Aedes aegypti 5564379 (RNA helicase)

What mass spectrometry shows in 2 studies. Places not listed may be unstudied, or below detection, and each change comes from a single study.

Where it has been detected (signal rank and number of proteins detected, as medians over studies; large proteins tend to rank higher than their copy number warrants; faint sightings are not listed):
  testis (Aedes aegypti with Wolbachia pipientis) | rank 1300 of 2400 (1 study)
  midgut | rank 1800 of 2900 (1 study)

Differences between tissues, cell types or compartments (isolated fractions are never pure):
  Aedes aegypti | early embryo vs testis | quantified only in testis (n=3)